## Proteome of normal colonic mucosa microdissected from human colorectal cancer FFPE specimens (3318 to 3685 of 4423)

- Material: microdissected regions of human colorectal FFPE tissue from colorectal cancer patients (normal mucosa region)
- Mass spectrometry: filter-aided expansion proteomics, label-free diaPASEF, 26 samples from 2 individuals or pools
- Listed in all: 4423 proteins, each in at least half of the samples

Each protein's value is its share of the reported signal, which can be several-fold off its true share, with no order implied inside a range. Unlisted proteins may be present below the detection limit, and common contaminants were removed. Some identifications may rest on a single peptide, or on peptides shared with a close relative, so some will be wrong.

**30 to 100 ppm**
- AAAS – Aladin
- AASDHPPT – L-aminoadipate-semialdehyde dehydrogenase-phosphopantetheinyl transferase
- ABI3BP – Target of Nesh-SH3
- ACOT7 – Cytosolic acyl coenzyme A thioester hydrolase
- ADO – 2-aminoethanethiol dioxygenase
- AGO2 – Protein argonaute-2
- AKAP7 – A-kinase anchor protein 7 isoform gamma
- ALDH1A2 – Retinal dehydrogenase 2
- AMDHD2 – N-acetylglucosamine-6-phosphate deacetylase
- AMT – Aminomethyltransferase, mitochondrial
- ANK2 – Ankyrin-2
- ANKRD10 – Ankyrin repeat domain-containing protein 10
- AP3M1 – AP-3 complex subunit mu-1
- APOO – MICOS complex subunit MIC26
- AQR – RNA helicase aquarius
- ARFGEF1 – Brefeldin A-inhibited guanine nucleotide-exchange protein 1
- ARHGAP12 – Rho GTPase-activating protein 12
- ARHGAP44 – Rho GTPase-activating protein 44
- ARHGEF5 – Rho guanine nucleotide exchange factor 5
- ARID1B – AT-rich interactive domain-containing protein 1B
- ARL1 – ADP-ribosylation factor-like protein 1
- ARMC10 – Armadillo repeat-containing protein 10
- ARMCX3 – Armadillo repeat-containing X-linked protein 3
- ARPIN – Arpin
- ATAD1 – Outer mitochondrial transmembrane helix translocase
- ATG16L1 – Autophagy-related protein 16-1
- ATP6V1F – V-type proton ATPase subunit F
- BCAR1 – Breast cancer anti-estrogen resistance protein 1
- BCR – Breakpoint cluster region protein
- BIRC6 – Dual E2 ubiquitin-conjugating enzyme/E3 ubiquitin-protein ligase BIRC6
- BOP1 – Ribosome biogenesis protein BOP1
- BRAT1 – Integrator complex assembly factor BRAT1
- BRIX1 – Ribosome biogenesis protein BRX1 homolog
- BSCL2 – Seipin
- BSPRY – B box and SPRY domain-containing protein
- BTAF1 – TATA-binding protein-associated factor 172
- C2 – Complement C2
- C8B – Complement component C8 beta chain
- CASKIN2 – Caskin-2
- CCDC86 – Coiled-coil domain-containing protein 86
- CCDC88B – Coiled-coil domain-containing protein 88B
- CEPT1 – Choline/ethanolaminephosphotransferase 1
- CHGA – Chromogranin-A
- CLIC2 – Chloride intracellular channel protein 2
- CLTCL1 – Clathrin heavy chain 2
- CMC1 – COX assembly mitochondrial protein homolog
- CNNM4 – Metal transporter CNNM4
- COL7A1 – Collagen alpha-1(VII) chain
- CPQ – Carboxypeptidase Q
- CPSF1 – Cleavage and polyadenylation specificity factor subunit 1
- CRIP2 – Cysteine-rich protein 2
- CRKL – Crk-like protein
- CROCC – Rootletin
- CSPG4 – Chondroitin sulfate proteoglycan 4
- CTCF – Transcriptional repressor CTCF
- CTH – Cystathionine gamma-lyase
- CTPS1 – CTP synthase 1
- CTSA – Lysosomal protective protein
- CUL4A – Cullin-4A
- CWC15 – Spliceosome-associated protein CWC15 homolog
- CWF19L1 – CWF19-like protein 1
- CXXC1 – CXXC-type zinc finger protein 1
- CYFIP2 – Cytoplasmic FMR1-interacting protein 2
- CYP2J2 – Cytochrome P450 2J2
- DAZAP1 – DAZ-associated protein 1
- DDX47 – Probable ATP-dependent RNA helicase DDX47
- DDX52 – Probable ATP-dependent RNA helicase DDX52
- DERL1 – Derlin-1
- DHCR24 – Delta(24)-sterol reductase
- DHX37 – Probable ATP-dependent RNA helicase DHX37
- DIDO1 – Death-inducer obliterator 1
- DMAC2L – ATP synthase subunit s, mitochondrial
- DMD – Dystrophin
- DNAH5 – Dynein axonemal heavy chain 5
- DNAJB11 – DnaJ homolog subfamily B member 11
- DNAJC19 – Mitochondrial import inner membrane translocase subunit TIM14
- DOCK1 – Dedicator of cytokinesis protein 1
- DPP9 – Dipeptidyl peptidase 9
- DPYS – Dihydropyrimidinase
- DRG2 – Developmentally-regulated GTP-binding protein 2
- DYNC1LI1 – Cytoplasmic dynein 1 light intermediate chain 1
- EBNA1BP2 – Probable rRNA-processing protein EBP2
- EFR3A – Protein EFR3 homolog A
- EIF2B3 – Translation initiation factor eIF2B subunit gamma
- ELOB – Elongin-B
- ELP1 – Elongator complex protein 1
- EMG1 – Ribosomal RNA small subunit methyltransferase NEP1
- EMILIN2 – EMILIN-2
- EML1 – Echinoderm microtubule-associated protein-like 1
- EP400 – E1A-binding protein p400
- EPHB2 – Ephrin type-B receptor 2
- EPS15L1 – Epidermal growth factor receptor substrate 15-like 1
- ERAL1 – GTPase Era, mitochondrial
- ERC1 – ELKS/Rab6-interacting/CAST family member 1
- ERLIN1 – Erlin-1
- EVPL – Envoplakin
- F2 – Prothrombin
- FAHD2A – Oxaloacetate tautomerase FAHD2A, mitochondrial
- FCSK – L-fucose kinase
- FECH – Ferrochelatase, mitochondrial
- FGD4 – FYVE, RhoGEF and PH domain-containing protein 4
- FIS1 – Mitochondrial fission 1 protein
- FKBP2 – Peptidyl-prolyl cis-trans isomerase FKBP2
- FOCAD – Focadhesin
- FUT6 – 4-galactosyl-N-acetylglucosaminide 3-alpha-L-fucosyltransferase FUT6
- FYCO1 – FYVE and coiled-coil domain-containing protein 1
- GATM – Glycine amidinotransferase, mitochondrial
- GDE1 – Glycerophosphodiester phosphodiesterase 1
- GDPD3 – Lysophospholipase D GDPD3
- GLYR1 – Cytokine-like nuclear factor N-PAC
- GNB1L – Guanine nucleotide-binding protein subunit beta-like protein 1
- GNB4 – Guanine nucleotide-binding protein subunit beta-4
- GOLGA7 – Golgin subfamily A member 7
- GPC6 – Glypican-6
- GPKOW – G-patch domain and KOW motifs-containing protein
- GPR107 – Protein GPR107
- GPRIN3 – G protein-regulated inducer of neurite outgrowth 3
- GPX1 – Glutathione peroxidase 1
- GRN – Progranulin
- GTF3C3 – General transcription factor 3C polypeptide 3
- GTF3C4 – General transcription factor 3C polypeptide 4
- GTPBP10 – GTP-binding protein 10
- GTPBP6 – Putative GTP-binding protein 6
- GZMA – Granzyme A
- HBS1L – HBS1-like protein
- HDAC3 – Histone deacetylase 3
- HDDC2 – 5'-deoxynucleotidase HDDC2
- HDHD2 – Haloacid dehalogenase-like hydrolase domain-containing protein 2
- HEATR5B – HEAT repeat-containing protein 5B
- HECTD1 – E3 ubiquitin-protein ligase HECTD1
- HECTD3 – E3 ubiquitin-protein ligase HECTD3
- HLA-DPA1 – HLA class II histocompatibility antigen, DP alpha 1 chain
- HLA-DQB1 – HLA class II histocompatibility antigen, DQ beta 1 chain
- HMGB3 – High mobility group protein B3
- HMOX2 – Heme oxygenase 2
- HNRNPLL – Heterogeneous nuclear ribonucleoprotein L-like
- HPRT1 – Hypoxanthine-guanine phosphoribosyltransferase
- HSD11B2 – 11-beta-hydroxysteroid dehydrogenase type 2
- IGFBP3 – Insulin-like growth factor-binding protein 3
- IGKV1D-33 – Immunoglobulin kappa variable 1D-33
- IGKV2-24 – Immunoglobulin kappa variable 2-24
- IGKV2-30 – Immunoglobulin kappa variable 2-30
- IKBIP – Inhibitor of nuclear factor kappa-B kinase-interacting protein
- IMPDH1 – Inosine-5'-monophosphate dehydrogenase 1
- INPP4A – Inositol polyphosphate-4-phosphatase type I A
- INPPL1 – Phosphatidylinositol 3,4,5-trisphosphate 5-phosphatase 2
- INTS11 – Integrator complex subunit 11
- INTS5 – Integrator complex subunit 5
- ISG15 – Ubiquitin-like protein ISG15
- ITPR1 – Inositol 1,4,5-trisphosphate-gated calcium channel ITPR1
- ITPRID2 – Protein ITPRID2
- KANK1 – KN motif and ankyrin repeat domain-containing protein 1
- KIT – Mast/stem cell growth factor receptor Kit
- LPCAT1 – Lysophosphatidylcholine acyltransferase 1
- LRRC40 – Leucine-rich repeat-containing protein 40
- LSM14A – Protein LSM14 homolog A
- LSM4 – U6 snRNA-associated Sm-like protein LSm4
- LSR – Lipolysis-stimulated lipoprotein receptor
- LYRM4 – LYR motif-containing protein 4
- MAN1A2 – Mannosyl-oligosaccharide 1,2-alpha-mannosidase IB
- MANF – Mesencephalic astrocyte-derived neurotrophic factor
- MAP3K4 – Mitogen-activated protein kinase kinase kinase 4
- MAP7D1 – MAP7 domain-containing protein 1
- MAPK10 – Mitogen-activated protein kinase 10
- MAPK14 – Mitogen-activated protein kinase 14
- MBD1 – Methyl-CpG-binding domain protein 1
- MBNL2 – Muscleblind-like protein 2
- MCAT – Malonyl-CoA-acyl carrier protein transacylase, mitochondrial
- MCEE – Methylmalonyl-CoA epimerase, mitochondrial
- MDC1 – Mediator of DNA damage checkpoint protein 1
- MDK – Midkine
- MFN1 – Mitofusin-1
- MFSD1 – Lysosomal dipeptide transporter MFSD1
- MFSD10 – Major facilitator superfamily domain-containing protein 10
- MFSD6 – Major facilitator superfamily domain-containing protein 6
- MGAT2 – Alpha-1,6-mannosyl-glycoprotein 2-beta-N-acetylglucosaminyltransferase
- MIA3 – Transport and Golgi organization protein 1 homolog
- MINK1 – Misshapen-like kinase 1
- MLH1 – DNA mismatch repair protein Mlh1
- MOB3A – MOB kinase activator 3A
- MORC2 – ATPase MORC2
- MRPL58 – Large ribosomal subunit protein mL62
- MRPS16 – Small ribosomal subunit protein bS16m
- MRPS30 – Large ribosomal subunit protein mL65
- MRPS6 – Small ribosomal subunit protein bS6m
- MSH6 – DNA mismatch repair protein Msh6
- MT-ND5 – NADH-ubiquinone oxidoreductase chain 5
- MTMR9 – Myotubularin-related protein 9
- MX1 – Interferon-induced GTP-binding protein Mx1
- MXRA7 – Matrix-remodeling-associated protein 7
- NBN – Nibrin
- NCCRP1 – F-box only protein 50
- NCEH1 – Neutral cholesterol ester hydrolase 1
- NCF1 – Neutrophil cytosol factor 1
- NDUFB1 – NADH dehydrogenase [ubiquinone] 1 beta subcomplex subunit 1
- NDUFS6 – NADH dehydrogenase [ubiquinone] iron-sulfur protein 6, mitochondrial
- NDUFS8 – NADH dehydrogenase [ubiquinone] iron-sulfur protein 8, mitochondrial
- NF1 – Neurofibromin
- NLN – Neurolysin, mitochondrial
- NME1 – Nucleoside diphosphate kinase A
- NMES1 – Normal mucosa of esophagus-specific gene 1 protein
- NMT1 – Glycylpeptide N-tetradecanoyltransferase 1
- NPLOC4 – Nuclear protein localization protein 4 homolog
- NRBP1 – Nuclear receptor-binding protein
- NT5DC1 – 5'-nucleotidase domain-containing protein 1
- NUDT3 – Diphosphoinositol polyphosphate phosphohydrolase 1
- NUP107 – Nuclear pore complex protein Nup107
- NUP62 – Nuclear pore glycoprotein p62
- OGFR – Opioid growth factor receptor
- OLFML1 – Olfactomedin-like protein 1
- ORM1 – Alpha-1-acid glycoprotein 1
- OSGEP – tRNA N6-adenosine threonylcarbamoyltransferase
- P3H1 – Prolyl 3-hydroxylase 1
- PAFAH2 – Platelet-activating factor acetylhydrolase 2, cytoplasmic
- PAK1 – Serine/threonine-protein kinase PAK 1
- PALS2 – Protein PALS2
- PCNT – Pericentrin
- PCSK1 – Neuroendocrine convertase 1
- PCYOX1L – Prenylcysteine oxidase 1-like
- PDK1 – [Pyruvate dehydrogenase (acetyl-transferring)] kinase isozyme 1, mitochondrial
- PDPK1 – 3-phosphoinositide-dependent protein kinase 1
- PELP1 – Proline-, glutamic acid- and leucine-rich protein 1
- PEX1 – Peroxisomal ATPase PEX1
- PFDN1 – Prefoldin subunit 1
- PFDN6 – Prefoldin subunit 6
- PHACTR4 – Phosphatase and actin regulator 4
- PHF6 – PHD finger protein 6
- PHPT1 – 14 kDa phosphohistidine phosphatase
- PI4K2A – Phosphatidylinositol 4-kinase type 2-alpha
- PIK3R1 – Phosphatidylinositol 3-kinase regulatory subunit alpha
- PKP4 – Plakophilin-4
- PLBD1 – Phospholipase B-like 1
- PLEKHA7 – Pleckstrin homology domain-containing family A member 7
- PLEKHF2 – Pleckstrin homology domain-containing family F member 2
- PLEKHO2 – Pleckstrin homology domain-containing family O member 2
- PNPLA8 – Calcium-independent phospholipase A2-gamma
- PODXL – Podocalyxin
- POFUT1 – GDP-fucose protein O-fucosyltransferase 1
- POM121C – Nuclear envelope pore membrane protein POM 121C
- PPP1R13L – RelA-associated inhibitor
- PPP1R2 – Protein phosphatase inhibitor 2
- PRAF2 – PRA1 family protein 2
- PREB – Guanine nucleotide-exchange factor SEC12
- PROSER2 – Proline and serine-rich protein 2
- PRRC1 – Protein PRRC1
- PSMB7 – Proteasome subunit beta type-7
- PSPH – Phosphoserine phosphatase
- PTCD1 – Pentatricopeptide repeat-containing protein 1, mitochondrial
- PTK2B – Protein-tyrosine kinase 2-beta
- PTPA – Serine/threonine-protein phosphatase 2A activator
- PTRHD1 – Putative peptidyl-tRNA hydrolase PTRHD1
- PUS1 – Pseudouridylate synthase 1 homolog
- PXN – Paxillin
- RAB11FIP1 – Rab11 family-interacting protein 1
- RAB23 – Ras-related protein Rab-23
- RAB4A – Ras-related protein Rab-4A
- RALBP1 – RalA-binding protein 1
- RANBP3 – Ran-binding protein 3
- RARS2 – Probable arginine--tRNA ligase, mitochondrial
- RB1 – Retinoblastoma-associated protein
- RBBP7 – Histone-binding protein RBBP7
- RBBP9 – Serine hydrolase RBBP9
- RBM15 – RNA-binding protein 15
- RBM22 – Pre-mRNA-splicing factor RBM22
- RBM26 – RNA-binding protein 26
- RBM47 – RNA-binding protein 47
- RDH10 – Retinol dehydrogenase 10
- RFC3 – Replication factor C subunit 3
- RNF126 – E3 ubiquitin-protein ligase RNF126
- RNF220 – E3 ubiquitin-protein ligase RNF220
- RNF40 – E3 ubiquitin-protein ligase BRE1B
- RNMT – mRNA cap guanine-N(7) methyltransferase
- RNPS1 – RNA-binding protein with serine-rich domain 1
- RPA2 – Replication protein A 32 kDa subunit
- RPS6KA4 – Ribosomal protein S6 kinase alpha-4
- RRAS2 – Ras-related protein R-Ras2
- RRM2B – Ribonucleoside-diphosphate reductase subunit M2 B
- RRP8 – Ribosomal RNA-processing protein 8
- SCAMP1 – Secretory carrier-associated membrane protein 1
- SCGN – Secretagogin
- SDF4 – 45 kDa calcium-binding protein
- SDSL – Serine dehydratase-like
- SERPINB8 – Serpin B8
- SGCE – Epsilon-sarcoglycan
- SGTA – Small glutamine-rich tetratricopeptide repeat-containing protein alpha
- SH3YL1 – SH3 domain-containing YSC84-like protein 1
- SHPK – Sedoheptulokinase
- SIGIRR – Single Ig IL-1-related receptor
- SKIC8 – Superkiller complex protein 8
- SLC27A4 – Long-chain fatty acid transport protein 4
- SLC37A4 – Glucose-6-phosphate exchanger SLC37A4
- SMG6 – Telomerase-binding protein EST1A
- SMNDC1 – Survival of motor neuron-related-splicing factor 30
- SNAP29 – Synaptosomal-associated protein 29
- SNRPF – Small nuclear ribonucleoprotein F
- SORBS2 – Sorbin and SH3 domain-containing protein 2
- SPRYD4 – SPRY domain-containing protein 4
- SPTY2D1 – Protein SPT2 homolog
- SRM – Spermidine synthase
- STK10 – Serine/threonine-protein kinase 10
- STK26 – Serine/threonine-protein kinase 26
- STS – Steryl-sulfatase
- STX5 – Syntaxin-5
- SUGP2 – SURP and G-patch domain-containing protein 2
- SUOX – Sulfite oxidase, mitochondrial
- SYAP1 – Synapse-associated protein 1
- SYNPO – Synaptopodin
- SYTL1 – Synaptotagmin-like protein 1
- SYTL2 – Synaptotagmin-like protein 2
- TAF4 – Transcription initiation factor TFIID subunit 4
- TAOK1 – Serine/threonine-protein kinase TAO1
- TBC1D17 – TBC1 domain family member 17
- TBC1D22A – TBC1 domain family member 22A
- TBC1D5 – TBC1 domain family member 5
- TBC1D9B – TBC1 domain family member 9B
- TBK1 – Serine/threonine-protein kinase TBK1
- TBP – TATA-box-binding protein
- TDP2 – Tyrosyl-DNA phosphodiesterase 2
- TEX10 – Testis-expressed protein 10
- TFIP11 – Tuftelin-interacting protein 11
- TGFBRAP1 – Transforming growth factor-beta receptor-associated protein 1
- THBS3 – Thrombospondin-3
- THOC1 – THO complex subunit 1
- THOC5 – THO complex subunit 5
- TLE3 – Transducin-like enhancer protein 3
- TMEM87B – Transmembrane protein 87B
- TMSB10 – Thymosin beta-10
- TMX4 – Thioredoxin-related transmembrane protein 4
- TNFAIP2 – Tumor necrosis factor alpha-induced protein 2
- TRIP11 – Thyroid receptor-interacting protein 11
- TRIP12 – E3 ubiquitin-protein ligase TRIP12
- TRIP4 – Activating signal cointegrator 1
- TRIP6 – Thyroid receptor-interacting protein 6
- TRMT10C – tRNA methyltransferase 10 homolog C
- TTC1 – Tetratricopeptide repeat protein 1
- TXLNG – Gamma-taxilin
- TXNIP – Thioredoxin-interacting protein
- TXNRD2 – Thioredoxin reductase 2, mitochondrial
- UBE2I – SUMO-conjugating enzyme UBC9
- UBE4A – Ubiquitin conjugation factor E4 A
- UBR3 – E3 ubiquitin-protein ligase UBR3
- UBXN6 – UBX domain-containing protein 6
- UCKL1 – Uridine-cytidine kinase-like 1
- UFSP2 – Ufm1-specific protease 2
- UNC13D – Protein unc-13 homolog D
- UQCR10 – Cytochrome b-c1 complex subunit 9
- USP10 – Ubiquitin carboxyl-terminal hydrolase 10
- UTP18 – U3 small nucleolar RNA-associated protein 18 homolog
- VARS2 – Valine--tRNA ligase, mitochondrial
- VCPIP1 – Deubiquitinating protein VCPIP1
- VIRMA – Protein virilizer homolog
- VPS25 – Vacuolar protein-sorting-associated protein 25
- WARS2 – Tryptophan--tRNA ligase, mitochondrial
- WAS – Actin nucleation-promoting factor WAS
- WASH2P – WAS protein family homolog 2
- WDR13 – WD repeat-containing protein 13
- WDR36 – WD repeat-containing protein 36
- WDR46 – WD repeat-containing protein 46
- WDR77 – Methylosome protein WDR77
- WIZ – Protein Wiz
- WTAP – Pre-mRNA-splicing regulator WTAP
- XPOT – Exportin-T
- YIF1A – Protein YIF1A
- YLPM1 – YLP motif-containing protein 1
- ZFYVE19 – Abscission/NoCut checkpoint regulator
- ZNF22 – Zinc finger protein 22
- ZNF326 – DBIRD complex subunit ZNF326
- ZNRF2 – E3 ubiquitin-protein ligase ZNRF2